# Enterococcus faecalis citF (citrate lyase subunit alpha)

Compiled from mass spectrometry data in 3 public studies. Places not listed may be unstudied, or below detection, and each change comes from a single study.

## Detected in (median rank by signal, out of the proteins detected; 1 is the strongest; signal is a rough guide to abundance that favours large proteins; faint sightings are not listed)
- cultured cells: no. 250 of 1700 (3 studies, 120 to 680)

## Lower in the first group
- Enterococcus faecalis OG1RF cultures in BHI broth; 4 h vs 1 h after dilution into fresh BHI: 2.2× (n=3)
- Enterococcus faecalis OG1RF cultures in BHI broth; 6 h vs 1 h after dilution into fresh BHI: 2.2× (n=3)